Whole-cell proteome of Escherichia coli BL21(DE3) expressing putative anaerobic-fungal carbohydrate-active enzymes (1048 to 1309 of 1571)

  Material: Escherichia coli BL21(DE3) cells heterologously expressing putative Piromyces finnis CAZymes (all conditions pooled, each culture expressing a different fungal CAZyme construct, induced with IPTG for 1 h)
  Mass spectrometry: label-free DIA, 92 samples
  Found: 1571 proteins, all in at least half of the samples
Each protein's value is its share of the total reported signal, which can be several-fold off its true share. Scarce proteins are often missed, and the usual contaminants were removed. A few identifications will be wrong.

ppsR: 63 ppm; ribD: 62 ppm; yebF: 62 ppm; ytfP: 62 ppm; ribF: 62 ppm; lptA: 62 ppm; prmA: 62 ppm; argI: 62 ppm; lolA: 62 ppm.
yihX: 62 ppm; ispE: 62 ppm; orn: 61 ppm; fxsA: 61 ppm; pth: 61 ppm; guaC: 61 ppm; smpB: 61 ppm; hisH: 61 ppm; fruB: 61 ppm.
fkpB: 60 ppm; tolR: 60 ppm; phoU: 60 ppm; rlhA: 60 ppm; metN: 60 ppm; lpxL: 60 ppm; queF: 60 ppm; nfi: 60 ppm; surE: 59 ppm.
yciN: 59 ppm; glaH: 59 ppm; elaB: 59 ppm; rffG/rfbB: 59 ppm; ydiH: 58 ppm; gldA: 58 ppm; djlA: 58 ppm; thiL: 58 ppm; nanR: 58 ppm.
cmoA: 58 ppm; ybaY: 58 ppm; ygjR: 58 ppm; letB: 58 ppm; rof: 57 ppm; trkA: 57 ppm; BCR36DRAFT_327921 from Piromyces finnis: 57 ppm; creA: 57 ppm; fabR: 57 ppm.
yodB: 57 ppm; mlaB: 57 ppm; fepA: 56 ppm; yfhM: 56 ppm; mgtA: 56 ppm; dhaM: 56 ppm; tolC: 56 ppm; gss: 56 ppm; slt: 56 ppm.
ygiQ: 55 ppm; cpoB: 55 ppm; rnhB: 55 ppm; pxpB: 55 ppm; rdgC: 55 ppm; prkB: 55 ppm; yphG: 54 ppm; yfcD: 54 ppm; galR: 54 ppm.
coaA: 54 ppm; gpmB: 54 ppm; astB: 53 ppm; yqgE: 53 ppm; gmhB: 53 ppm; ybcJ: 53 ppm; rpoE: 53 ppm; ppnP: 52 ppm; gcvR: 51 ppm.
rfbD: 51 ppm; ugpQ: 51 ppm; apaG: 51 ppm; yhiI: 51 ppm; tdk: 50 ppm; atpB: 50 ppm; fruK: 50 ppm; ispB: 49 ppm; otsA: 49 ppm.
lgt: 48 ppm; slyB: 48 ppm; yceD: 48 ppm; tesA: 48 ppm; uxaC: 48 ppm; hybD: 48 ppm; murB: 48 ppm; iscR: 48 ppm; nrdR: 47 ppm.
ygfB: 47 ppm; selB: 47 ppm; astD: 47 ppm; yfaY: 47 ppm; pepT: 47 ppm; hscB: 47 ppm; ilvN: 47 ppm; xdhD: 47 ppm; argR: 47 ppm.
cytR: 47 ppm; msyB: 47 ppm; rseP: 47 ppm; ycgL: 46 ppm; mutM: 46 ppm; cyaY: 46 ppm; ycbZ: 46 ppm; aroH: 46 ppm; diaA: 46 ppm.
thiM: 45 ppm; gmk: 45 ppm; cusB: 45 ppm; ybjI: 45 ppm; tsaE: 45 ppm; betA: 44 ppm; rarA: 44 ppm; yjhP: 44 ppm; apaH: 44 ppm.
glpX: 44 ppm; mglB: 44 ppm; purT: 44 ppm; glnP: 43 ppm; yieP: 43 ppm; hflD: 43 ppm; ubiX: 43 ppm; hfq: 42 ppm; dacB: 42 ppm.
mngB: 42 ppm; metAS: 41 ppm; rstA: 41 ppm; nikR: 41 ppm; yebV: 41 ppm; yfcZ: 41 ppm; trxC: 41 ppm; dsbC: 41 ppm; nhaB: 40 ppm.
codA: 40 ppm; yibL: 40 ppm; nudF: 40 ppm; yheO: 40 ppm; nrdD: 40 ppm; gph: 40 ppm; blc: 40 ppm; csdA: 40 ppm; corA: 40 ppm.
mug: 40 ppm; ugpC: 40 ppm; mngA: 39 ppm; amiC: 39 ppm; speC: 39 ppm; glpT: 39 ppm; hybO: 39 ppm; rluD: 39 ppm; ung: 39 ppm.
yfcF: 39 ppm; yjcE: 39 ppm; pdhR: 38 ppm; macA: 38 ppm; rlmG: 38 ppm; flgM: 38 ppm; yaeQ: 38 ppm; fucU: 38 ppm; rffH: 38 ppm.
tsaB: 38 ppm; dtpB: 37 ppm; rnt: 37 ppm; lptG: 37 ppm; ruvA: 37 ppm; dut: 37 ppm; malY: 36 ppm; yecJ: 36 ppm; bolA: 36 ppm.
ygiM: 36 ppm; dppF: 36 ppm; pyrI: 36 ppm; ydcJ: 36 ppm; nfo: 36 ppm; purM: 36 ppm; pitA: 35 ppm; fdx: 35 ppm; ypfH: 35 ppm.
mog: 34 ppm; mltA: 34 ppm; yoaC: 34 ppm; cydD: 34 ppm; matP: 34 ppm; recR: 34 ppm; dmsD: 34 ppm; proV: 34 ppm; cpxA: 33 ppm.
trhP: 33 ppm; dbpA: 33 ppm; pgsA: 33 ppm; yqjE: 33 ppm; htpX: 33 ppm; coaD: 33 ppm; yghA: 32 ppm; degS: 32 ppm; mrdA: 32 ppm.
folA: 32 ppm; hemG: 32 ppm; sdhE: 32 ppm; yibF: 32 ppm; cdsA: 32 ppm; glpA: 31 ppm; lrhA: 31 ppm; rseA: 31 ppm; tehB: 31 ppm.
miaA: 31 ppm; glgB: 31 ppm; pspC: 31 ppm; metB: 31 ppm; nsrR: 31 ppm; lptC: 31 ppm; pepE: 31 ppm; leuB: 31 ppm; yejM: 30 ppm.
acrR: 30 ppm; abgA: 30 ppm; tauA: 30 ppm; yihI: 30 ppm; slyA: 30 ppm; hemD: 30 ppm; yegU: 29 ppm; mreC: 29 ppm; oppC: 29 ppm.
sdaB: 29 ppm; rraB: 28 ppm; rluC: 28 ppm; pqiB: 28 ppm; lpxT: 28 ppm; yejF: 28 ppm; inaA: 28 ppm; ispD: 28 ppm; ptrA: 28 ppm.
lysC: 28 ppm; proP: 28 ppm; yaiI: 28 ppm; dxr: 28 ppm; selA: 28 ppm; malG: 27 ppm; fdoH: 27 ppm; kdgK: 27 ppm; kch: 27 ppm.
ftsX: 27 ppm; metF: 27 ppm; thrB: 27 ppm; prpD: 27 ppm; garL: 27 ppm; tyrA: 27 ppm; spy: 27 ppm; yfbR: 26 ppm; ycjF: 26 ppm.
yggE: 26 ppm; dppB: 26 ppm; bcsB: 26 ppm; yjeI: 25 ppm; hdfR: 25 ppm; ptrB: 25 ppm; ydhR: 25 ppm; nudK: 25 ppm; ynfB: 25 ppm.
rpoS: 24 ppm.